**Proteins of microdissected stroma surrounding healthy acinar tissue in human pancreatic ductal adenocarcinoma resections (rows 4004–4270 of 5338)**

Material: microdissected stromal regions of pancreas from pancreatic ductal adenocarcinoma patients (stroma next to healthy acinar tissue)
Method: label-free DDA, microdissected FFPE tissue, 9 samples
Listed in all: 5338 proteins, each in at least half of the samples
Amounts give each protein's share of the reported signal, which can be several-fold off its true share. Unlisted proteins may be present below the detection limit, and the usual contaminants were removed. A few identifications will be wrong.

RPL22L1 (Ribosomal protein eL22-like) — 4.2 ppm, seen in 6 of 9
SNRPF (Small nuclear ribonucleoprotein F) — 4.2 ppm, seen in 6 of 9
TMEM70 (Transmembrane protein 70, mitochondrial) — 4.2 ppm
UBR5 (E3 ubiquitin-protein ligase UBR5) — 4.1 ppm, seen in 8 of 9
NIFK (MKI67 FHA domain-interacting nucleolar phosphoprotein) — 4.1 ppm, seen in 8 of 9
CFHR2 (Complement factor H-related protein 2) — 4.1 ppm, seen in 7 of 9
IFT27 (Intraflagellar transport protein 27 homolog) — 4.1 ppm, seen in 8 of 9
GALNS (N-acetylgalactosamine-6-sulfatase) — 4.1 ppm, seen in 8 of 9
MRTO4 (mRNA turnover protein 4 homolog) — 4.1 ppm, seen in 7 of 9
WDR81 (WD repeat-containing protein 81) — 4.1 ppm, seen in 7 of 9
HINT3 (Adenosine 5'-monophosphoramidase HINT3) — 4.1 ppm
ABI3 (ABI gene family member 3) — 4.1 ppm, seen in 8 of 9
GCC1 (GRIP and coiled-coil domain-containing protein 1) — 4.1 ppm, seen in 8 of 9
TBCC (Tubulin-specific chaperone C) — 4.1 ppm, seen in 8 of 9
PDCD11 (Protein RRP5 homolog) — 4.1 ppm
SMAP1 (Stromal membrane-associated protein 1) — 4.1 ppm
PROM1 (Prominin-1) — 4.1 ppm, seen in 8 of 9
FIBP (Acidic fibroblast growth factor intracellular-binding protein) — 4.1 ppm
MRPS28 (Small ribosomal subunit protein bS1m) — 4.1 ppm, seen in 7 of 9
MRPS9 (Small ribosomal subunit protein uS9m) — 4.1 ppm, seen in 7 of 9
APOO (MICOS complex subunit MIC26) — 4.1 ppm, seen in 7 of 9
MRPS7 (Small ribosomal subunit protein uS7m) — 4.1 ppm, seen in 8 of 9
CDK1 (Cyclin-dependent kinase 1) — 4.1 ppm, seen in 8 of 9
ARFGEF3 (Brefeldin A-inhibited guanine nucleotide-exchange protein 3) — 4.1 ppm, seen in 8 of 9
MRPL48 (Large ribosomal subunit protein mL48) — 4.1 ppm, seen in 7 of 9
APOL3 (Apolipoprotein L3) — 4.1 ppm, seen in 6 of 9
CFHR3 (Complement factor H-related protein 3) — 4.1 ppm, seen in 7 of 9
PPOX (Protoporphyrinogen oxidase) — 4.1 ppm
NDUFAF7 (Protein arginine methyltransferase NDUFAF7, mitochondrial) — 4 ppm, seen in 8 of 9
NLN (Neurolysin, mitochondrial) — 4 ppm, seen in 8 of 9
SMARCD2 (SWI/SNF-related matrix-associated actin-dependent regulator of chromatin subfamily D member 2) — 4 ppm, seen in 8 of 9
FTSJ3 (pre-rRNA 2'-O-ribose RNA methyltransferase FTSJ3) — 4 ppm, seen in 8 of 9
SUPT6H (Transcription elongation factor SPT6) — 4 ppm, seen in 8 of 9
SPART (Spartin) — 4 ppm, seen in 8 of 9
PIN1 (Peptidyl-prolyl cis-trans isomerase NIMA-interacting 1) — 4 ppm, seen in 7 of 9
ROR2 (Tyrosine-protein kinase transmembrane receptor ROR2) — 4 ppm, seen in 7 of 9
MARCHF5 (E3 ubiquitin-protein ligase MARCHF5) — 4 ppm, seen in 7 of 9
RAB31 (Ras-related protein Rab-31) — 4 ppm, seen in 8 of 9
PIGS (GPI-anchor transamidase component PIGS) — 4 ppm, seen in 7 of 9
SEH1L (Nucleoporin SEH1) — 4 ppm, seen in 7 of 9
AMDHD2 (N-acetylglucosamine-6-phosphate deacetylase) — 4 ppm, seen in 8 of 9
ATP12A (Potassium-transporting ATPase alpha chain 2) — 4 ppm, seen in 5 of 9
ELP2 (Elongator complex protein 2) — 4 ppm, seen in 7 of 9
MRPL23 (Large ribosomal subunit protein uL23m) — 4 ppm, seen in 8 of 9
FHOD1 (FH1/FH2 domain-containing protein 1) — 4 ppm, seen in 7 of 9
B4GAT1 (Beta-1,4-glucuronyltransferase 1) — 4 ppm
GNPDA2 (Glucosamine-6-phosphate deaminase 2) — 4 ppm, seen in 8 of 9
NT5DC2 (5'-nucleotidase domain-containing protein 2) — 4 ppm
PLPP3 (Phospholipid phosphatase 3) — 3.9 ppm, seen in 7 of 9
STS (Steryl-sulfatase) — 3.9 ppm
PDE12 (2',5'-phosphodiesterase 12) — 3.9 ppm, seen in 8 of 9
MRRF (Ribosome-recycling factor, mitochondrial) — 3.9 ppm, seen in 6 of 9
FHIT (Bis(5'-adenosyl)-triphosphatase) — 3.9 ppm, seen in 8 of 9
MPP7 (MAGUK p55 subfamily member 7) — 3.9 ppm, seen in 5 of 9
DPYSL4 (Dihydropyrimidinase-related protein 4) — 3.9 ppm, seen in 8 of 9
MAPK13 (Mitogen-activated protein kinase 13) — 3.9 ppm, seen in 8 of 9
TIA1 (Cytotoxic granule associated RNA binding protein TIA1) — 3.9 ppm
UBE2J1 (Ubiquitin-conjugating enzyme E2 J1) — 3.9 ppm, seen in 8 of 9
SFRP1 (Secreted frizzled-related protein 1) — 3.9 ppm, seen in 7 of 9
ADAMTS4 (A disintegrin and metalloproteinase with thrombospondin motifs 4) — 3.9 ppm, seen in 6 of 9
MRPS30 (Large ribosomal subunit protein mL65) — 3.9 ppm, seen in 6 of 9
LSM1 (U6 snRNA-associated Sm-like protein LSm1) — 3.9 ppm, seen in 7 of 9
WDR12 (Ribosome biogenesis protein WDR12) — 3.9 ppm
A1CF (APOBEC1 complementation factor) — 3.9 ppm, seen in 7 of 9
KIF3A (Kinesin-like protein KIF3A) — 3.9 ppm, seen in 8 of 9
MST1 (Hepatocyte growth factor-like protein) — 3.9 ppm, seen in 7 of 9
UPP1 (Uridine phosphorylase 1) — 3.9 ppm, seen in 8 of 9
MANBA (Beta-mannosidase) — 3.8 ppm, seen in 8 of 9
MRPS5 (Small ribosomal subunit protein uS5m) — 3.8 ppm
METTL3 (N(6)-adenosine-methyltransferase catalytic subunit METTL3) — 3.8 ppm, seen in 7 of 9
EMC4 (ER membrane protein complex subunit 4) — 3.8 ppm, seen in 7 of 9
DCAF8 (DDB1- and CUL4-associated factor 8) — 3.8 ppm, seen in 8 of 9
GAR1 (H/ACA ribonucleoprotein complex subunit 1) — 3.8 ppm, seen in 8 of 9
ATRN (Attractin) — 3.8 ppm, seen in 6 of 9
GPC4 (Glypican-4) — 3.8 ppm, seen in 7 of 9
RARRES1 (Retinoic acid receptor responder protein 1) — 3.8 ppm, seen in 7 of 9
GALNT6 (Polypeptide N-acetylgalactosaminyltransferase 6) — 3.8 ppm
SMPDL3B (Acid sphingomyelinase-like phosphodiesterase 3b) — 3.8 ppm, seen in 7 of 9
BAZ1B (Tyrosine-protein kinase BAZ1B) — 3.8 ppm
SLC16A3 (Monocarboxylate transporter 4) — 3.8 ppm, seen in 7 of 9
TMEM106B (Transmembrane protein 106B) — 3.8 ppm, seen in 8 of 9
NEFL (Neurofilament light polypeptide) — 3.8 ppm, seen in 8 of 9
IRF2BP1 (Interferon regulatory factor 2-binding protein 1) — 3.8 ppm, seen in 8 of 9
HSPB7 (Heat shock protein beta-7) — 3.8 ppm, seen in 8 of 9
HECTD3 (E3 ubiquitin-protein ligase HECTD3) — 3.8 ppm, seen in 6 of 9
CTR9 (RNA polymerase-associated protein CTR9 homolog) — 3.8 ppm
MAIP1 (m-AAA protease-interacting protein 1, mitochondrial) — 3.8 ppm
CLTCL1 (Clathrin heavy chain 2) — 3.8 ppm, seen in 7 of 9
IGFBP3 (Insulin-like growth factor-binding protein 3) — 3.8 ppm, seen in 6 of 9
PUM1 (Pumilio homolog 1) — 3.8 ppm
MMP23B (Matrix metalloproteinase-23) — 3.8 ppm, seen in 8 of 9
FIP1L1 (Pre-mRNA 3'-end-processing factor FIP1) — 3.8 ppm, seen in 7 of 9
MTHFD1L (Monofunctional C1-tetrahydrofolate synthase, mitochondrial) — 3.8 ppm, seen in 8 of 9
AKR1C4 (Aldo-keto reductase family 1 member C4) — 3.8 ppm, seen in 7 of 9
SYNE3 (Nesprin-3) — 3.8 ppm
MRPL4 (Large ribosomal subunit protein uL4m) — 3.8 ppm
GLA (Alpha-galactosidase A) — 3.8 ppm, seen in 8 of 9
ILKAP (Integrin-linked kinase-associated serine/threonine phosphatase 2C) — 3.8 ppm, seen in 8 of 9
FAM81A (Protein FAM81A) — 3.8 ppm, seen in 7 of 9
LRATD2 (Protein LRATD2) — 3.7 ppm
SNX30 (Sorting nexin-30) — 3.7 ppm
ACSS3 (Acyl-CoA synthetase short-chain family member 3, mitochondrial) — 3.7 ppm, seen in 7 of 9
GLYR1 (Cytokine-like nuclear factor N-PAC) — 3.7 ppm
NDUFB5 (NADH dehydrogenase [ubiquinone] 1 beta subcomplex subunit 5, mitochondrial) — 3.7 ppm, seen in 7 of 9
AP1S2 (AP-1 complex subunit sigma-2) — 3.7 ppm, seen in 6 of 9
B4GALT1 (Beta-1,4-galactosyltransferase 1) — 3.7 ppm, seen in 8 of 9
RABGAP1 (Rab GTPase-activating protein 1) — 3.7 ppm, seen in 8 of 9
NPL (N-acetylneuraminate lyase) — 3.7 ppm, seen in 6 of 9
GSDMD (Gasdermin-D) — 3.7 ppm
ISCA2 (Iron-sulfur cluster assembly 2 homolog, mitochondrial) — 3.7 ppm, seen in 7 of 9
COMMD7 (COMM domain-containing protein 7) — 3.7 ppm, seen in 7 of 9
ATP6V0A2 (V-type proton ATPase 116 kDa subunit a 2) — 3.7 ppm, seen in 8 of 9
PDK1 ([Pyruvate dehydrogenase (acetyl-transferring)] kinase isozyme 1, mitochondrial) — 3.7 ppm, seen in 6 of 9
F10 (Coagulation factor X) — 3.7 ppm, seen in 8 of 9
XPO5 (Exportin-5) — 3.7 ppm
HSD17B8 ((3R)-3-hydroxyacyl-CoA dehydrogenase) — 3.7 ppm, seen in 8 of 9
SLC12A6 (Solute carrier family 12 member 6) — 3.7 ppm, seen in 8 of 9
SNRPB2 (U2 small nuclear ribonucleoprotein B'') — 3.7 ppm, seen in 8 of 9
UBE2L6 (Ubiquitin/ISG15-conjugating enzyme E2 L6) — 3.7 ppm, seen in 8 of 9
PAPPA (Pappalysin-1) — 3.7 ppm, seen in 7 of 9
MAP2 (Microtubule-associated protein 2) — 3.7 ppm, seen in 7 of 9
ISG20 (Interferon-stimulated gene 20 kDa protein) — 3.7 ppm, seen in 8 of 9
YAP1 (Transcriptional coactivator YAP1) — 3.7 ppm, seen in 6 of 9
AGK (Acylglycerol kinase, mitochondrial) — 3.6 ppm, seen in 8 of 9
CHGB (Secretogranin-1) — 3.6 ppm
FGGY (FGGY carbohydrate kinase domain-containing protein) — 3.6 ppm, seen in 7 of 9
GPAA1 (GPI-anchor transamidase component GPAA1) — 3.6 ppm, seen in 8 of 9
HTRA3 (Serine protease HTRA3) — 3.6 ppm, seen in 7 of 9
MYD88 (Myeloid differentiation primary response protein MyD88) — 3.6 ppm, seen in 8 of 9
INPPL1 (Phosphatidylinositol 3,4,5-trisphosphate 5-phosphatase 2) — 3.6 ppm, seen in 8 of 9
SDHC (Succinate dehydrogenase cytochrome b560 subunit, mitochondrial) — 3.6 ppm
AFG2A (ATPase family gene 2 protein homolog A) — 3.6 ppm, seen in 7 of 9
SDE2 (Splicing regulator SDE2) — 3.6 ppm, seen in 7 of 9
RABGGTB (Geranylgeranyl transferase type-2 subunit beta) — 3.6 ppm, seen in 8 of 9
FGFR4 (Fibroblast growth factor receptor 4) — 3.6 ppm, seen in 7 of 9
CAV2 (Caveolin-2) — 3.6 ppm
NENF (Neudesin) — 3.6 ppm, seen in 7 of 9
SFXN2 (Sideroflexin-2) — 3.6 ppm, seen in 7 of 9
PHKB (Phosphorylase b kinase regulatory subunit beta) — 3.6 ppm
KIF1A (Kinesin-like protein KIF1A) — 3.6 ppm, seen in 6 of 9
NUDT14 (Uridine diphosphate glucose pyrophosphatase NUDT14) — 3.6 ppm, seen in 7 of 9
HMOX1 (Heme oxygenase 1) — 3.6 ppm, seen in 6 of 9
PRPSAP1 (Phosphoribosyl pyrophosphate synthase-associated protein 1) — 3.6 ppm, seen in 7 of 9
NUP35 (Nucleoporin NUP35) — 3.6 ppm, seen in 6 of 9
TRAPPC6B (Trafficking protein particle complex subunit 6B) — 3.6 ppm, seen in 7 of 9
CDK18 (Cyclin-dependent kinase 18) — 3.6 ppm, seen in 7 of 9
MAP3K6 (Mitogen-activated protein kinase kinase kinase 6) — 3.6 ppm, seen in 8 of 9
PTGR2 (Prostaglandin reductase 2) — 3.6 ppm, seen in 8 of 9
DNAJC25 (DnaJ homolog subfamily C member 25) — 3.6 ppm, seen in 6 of 9
TLR3 (Toll-like receptor 3) — 3.6 ppm, seen in 8 of 9
CBX5 (Chromobox protein homolog 5) — 3.5 ppm, seen in 8 of 9
ENPEP (Glutamyl aminopeptidase) — 3.5 ppm, seen in 8 of 9
PDE4DIP (Myomegalin) — 3.5 ppm, seen in 8 of 9
FRYL (Protein furry homolog-like) — 3.5 ppm, seen in 7 of 9
MRPL13 (Large ribosomal subunit protein uL13m) — 3.5 ppm, seen in 8 of 9
EXOC6B (Exocyst complex component 6B) — 3.5 ppm, seen in 7 of 9
CDK19 (Cyclin-dependent kinase 19) — 3.5 ppm
NOX1 (NADPH oxidase 1) — 3.5 ppm, seen in 8 of 9
MTIF2 (Translation initiation factor IF-2, mitochondrial) — 3.5 ppm, seen in 8 of 9
L3HYPDH (Trans-3-hydroxy-L-proline dehydratase) — 3.5 ppm, seen in 8 of 9
ODAD3 (Outer dynein arm-docking complex subunit 3) — 3.5 ppm, seen in 8 of 9
OSBPL8 (Oxysterol-binding protein-related protein 8) — 3.5 ppm, seen in 7 of 9
BRCC3 (Lys-63-specific deubiquitinase BRCC36) — 3.5 ppm
NT5C3B (7-methylguanosine phosphate-specific 5'-nucleotidase) — 3.5 ppm
CRACD (Capping protein-inhibiting regulator of actin dynamics) — 3.5 ppm
PAM (Peptidyl-glycine alpha-amidating monooxygenase) — 3.5 ppm, seen in 8 of 9
SLC67A1 (Solute carrier family 67 member A1) — 3.5 ppm, seen in 8 of 9
NSDHL (Sterol-4-alpha-carboxylate 3-dehydrogenase, decarboxylating) — 3.5 ppm, seen in 8 of 9
MT-ND4 (NADH-ubiquinone oxidoreductase chain 4) — 3.5 ppm, seen in 8 of 9
TIMM13 (Mitochondrial import inner membrane translocase subunit Tim13) — 3.5 ppm, seen in 7 of 9
B3GAT3 (Galactosylgalactosylxylosylprotein 3-beta-glucuronosyltransferase 3) — 3.5 ppm, seen in 6 of 9
TTC7A (Tetratricopeptide repeat protein 7A) — 3.5 ppm, seen in 6 of 9
YLPM1 (YLP motif-containing protein 1) — 3.5 ppm, seen in 8 of 9
PTPRF (Receptor-type tyrosine-protein phosphatase F) — 3.5 ppm, seen in 8 of 9
PAPOLA (Poly(A) polymerase alpha) — 3.5 ppm
SNX33 (Sorting nexin-33) — 3.5 ppm, seen in 8 of 9
EXOC3L2 (Exocyst complex component 3-like protein 2) — 3.4 ppm, seen in 7 of 9
C11orf96 (Uncharacterized protein C11orf96) — 3.4 ppm
TMED6 (Transmembrane emp24 domain-containing protein 6) — 3.4 ppm, seen in 6 of 9
CD93 (Complement component C1q receptor) — 3.4 ppm, seen in 7 of 9
TBC1D23 (TBC1 domain family member 23) — 3.4 ppm, seen in 8 of 9
HSCB (Iron-sulfur cluster co-chaperone protein HscB) — 3.4 ppm
DNAAF5 (Dynein axonemal assembly factor 5) — 3.4 ppm
SHFL (Shiftless antiviral inhibitor of ribosomal frameshifting protein) — 3.4 ppm, seen in 6 of 9
SNRPC (U1 small nuclear ribonucleoprotein C) — 3.4 ppm
DTNA (Dystrobrevin alpha) — 3.4 ppm, seen in 8 of 9
DLGAP4 (Disks large-associated protein 4) — 3.4 ppm
MTX2 (Metaxin-2) — 3.4 ppm, seen in 8 of 9
C1GALT1C1 (C1GALT1-specific chaperone 1) — 3.4 ppm, seen in 7 of 9
TRAPPC4 (Trafficking protein particle complex subunit 4) — 3.4 ppm, seen in 8 of 9
TNIK (TRAF2 and NCK-interacting protein kinase) — 3.4 ppm, seen in 6 of 9
CA4 (Carbonic anhydrase 4) — 3.4 ppm, seen in 8 of 9
CPSF2 (Cleavage and polyadenylation specificity factor subunit 2) — 3.4 ppm, seen in 8 of 9
SMPD3 (Sphingomyelin phosphodiesterase 3) — 3.4 ppm
SIRT5 (NAD-dependent protein deacylase sirtuin-5, mitochondrial) — 3.4 ppm, seen in 8 of 9
PPP1R2B (Protein phosphatase inhibitor 2 family member B) — 3.4 ppm, seen in 7 of 9
PYROXD2 (Pyridine nucleotide-disulfide oxidoreductase domain-containing protein 2) — 3.4 ppm, seen in 6 of 9
ADAM9 (Disintegrin and metalloproteinase domain-containing protein 9) — 3.4 ppm, seen in 7 of 9
APBB1IP (Amyloid beta A4 precursor protein-binding family B member 1-interacting protein) — 3.4 ppm
ADH6 (Alcohol dehydrogenase 6) — 3.4 ppm, seen in 7 of 9
AHR (Aryl hydrocarbon receptor) — 3.4 ppm, seen in 8 of 9
IMPACT (Protein IMPACT) — 3.4 ppm
PLXNA2 (Plexin-A2) — 3.4 ppm
ST14 (Suppressor of tumorigenicity 14 protein) — 3.4 ppm, seen in 8 of 9
ACOX3 (Peroxisomal acyl-coenzyme A oxidase 3) — 3.4 ppm, seen in 8 of 9
WDR43 (WD repeat-containing protein 43) — 3.4 ppm
SEMA3G (Semaphorin-3G) — 3.4 ppm, seen in 6 of 9
SP140L (Nuclear body protein SP140-like protein) — 3.4 ppm, seen in 8 of 9
DOCK11 (Dedicator of cytokinesis protein 11) — 3.4 ppm
CORO2A (Coronin-2A) — 3.4 ppm, seen in 8 of 9
ASPA (Aspartoacylase) — 3.4 ppm, seen in 8 of 9
ZFPL1 (Zinc finger protein-like 1) — 3.3 ppm, seen in 7 of 9
COQ6 (Ubiquinone biosynthesis monooxygenase COQ6, mitochondrial) — 3.3 ppm, seen in 8 of 9
AGAP3 (Arf-GAP with GTPase, ANK repeat and PH domain-containing protein 3) — 3.3 ppm, seen in 6 of 9
PDPK1 (3-phosphoinositide-dependent protein kinase 1) — 3.3 ppm, seen in 8 of 9
RAB12 (Ras-related protein Rab-12) — 3.3 ppm
MCMBP (Mini-chromosome maintenance complex-binding protein) — 3.3 ppm, seen in 7 of 9
GALT (Galactose-1-phosphate uridylyltransferase) — 3.3 ppm, seen in 8 of 9
SCYL2 (SCY1-like protein 2) — 3.3 ppm, seen in 8 of 9
MT-CYB (Cytochrome b) — 3.3 ppm, seen in 7 of 9
SIRPB1 (Signal-regulatory protein beta-1 isoform 3) — 3.3 ppm, seen in 7 of 9
PGC (Gastricsin) — 3.3 ppm, seen in 8 of 9
ADI1 (Acireductone dioxygenase) — 3.3 ppm, seen in 8 of 9
COL28A1 (Collagen alpha-1(XXVIII) chain) — 3.3 ppm, seen in 7 of 9
EIF1AX (Eukaryotic translation initiation factor 1A, X-chromosomal) — 3.3 ppm, seen in 8 of 9
HAT1 (Histone acetyltransferase type B catalytic subunit) — 3.3 ppm, seen in 8 of 9
MRPS6 (Small ribosomal subunit protein bS6m) — 3.3 ppm, seen in 7 of 9
TRIM38 (E3 ubiquitin-protein ligase TRIM38) — 3.3 ppm
NAA16 (N-alpha-acetyltransferase 16, NatA auxiliary subunit) — 3.3 ppm, seen in 7 of 9
CCDC91 (Coiled-coil domain-containing protein 91) — 3.3 ppm, seen in 8 of 9
SETMAR (Histone-lysine N-methyltransferase SETMAR) — 3.3 ppm, seen in 7 of 9
PECR (Peroxisomal trans-2-enoyl-CoA reductase) — 3.3 ppm, seen in 7 of 9
CPA6 (Carboxypeptidase A6) — 3.3 ppm, seen in 5 of 9
ITPKC (Inositol-trisphosphate 3-kinase C) — 3.2 ppm, seen in 8 of 9
MRPL44 (Large ribosomal subunit protein mL44) — 3.2 ppm
PIGK (GPI-anchor transamidase) — 3.2 ppm, seen in 7 of 9
THBS3 (Thrombospondin-3) — 3.2 ppm, seen in 6 of 9
RBM22 (Pre-mRNA-splicing factor RBM22) — 3.2 ppm
HSP90AA2P (Heat shock protein HSP 90-alpha A2) — 3.2 ppm, seen in 8 of 9
GOPC (Golgi-associated PDZ and coiled-coil motif-containing protein) — 3.2 ppm, seen in 6 of 9
STAM2 (Signal transducing adapter molecule 2) — 3.2 ppm, seen in 7 of 9
UQCC2 (Ubiquinol-cytochrome c reductase complex assembly factor 2) — 3.2 ppm, seen in 8 of 9
ATG9A (Autophagy-related protein 9A) — 3.2 ppm
DDX60L (Probable ATP-dependent RNA helicase DDX60-like) — 3.2 ppm, seen in 6 of 9
SSU72 (RNA polymerase II subunit A C-terminal domain phosphatase SSU72) — 3.2 ppm, seen in 7 of 9
RPA3 (Replication protein A 14 kDa subunit) — 3.2 ppm, seen in 7 of 9
GSK3A (Glycogen synthase kinase-3 alpha) — 3.2 ppm, seen in 8 of 9
SCARF2 (Scavenger receptor class F member 2) — 3.2 ppm, seen in 6 of 9
LGALS8 (Galectin-8) — 3.2 ppm
CIAO2B (Cytosolic iron-sulfur assembly component 2B) — 3.2 ppm, seen in 8 of 9
ZGPAT (Zinc finger CCCH-type with G patch domain-containing protein) — 3.2 ppm, seen in 6 of 9
DDX39A (ATP-dependent RNA helicase DDX39A) — 3.2 ppm, seen in 7 of 9
SMAP (Small acidic protein) — 3.2 ppm, seen in 7 of 9
LUZP1 (Leucine zipper protein 1) — 3.2 ppm, seen in 7 of 9
FDFT1 (Squalene synthase) — 3.2 ppm, seen in 8 of 9
HDDC2 (5'-deoxynucleotidase HDDC2) — 3.2 ppm, seen in 8 of 9
H1-1 (Histone H1.1) — 3.2 ppm, seen in 5 of 9
RAB29 (Ras-related protein Rab-7L1) — 3.2 ppm, seen in 8 of 9
NUBPL (Iron-sulfur cluster transfer protein NUBPL) — 3.2 ppm, seen in 5 of 9
DERL2 (Derlin-2) — 3.1 ppm, seen in 7 of 9
GPR89B (Golgi pH regulator B) — 3.1 ppm, seen in 8 of 9
SBF1 (Myotubularin-related protein 5) — 3.1 ppm, seen in 6 of 9
SLC35F6 (Solute carrier family 35 member F6) — 3.1 ppm, seen in 8 of 9
NELFB (Negative elongation factor B) — 3.1 ppm
L2HGDH (L-2-hydroxyglutarate dehydrogenase, mitochondrial) — 3.1 ppm, seen in 7 of 9
NUP62 (Nuclear pore glycoprotein p62) — 3.1 ppm, seen in 7 of 9
CSNK1G3 (Casein kinase I isoform gamma-3) — 3.1 ppm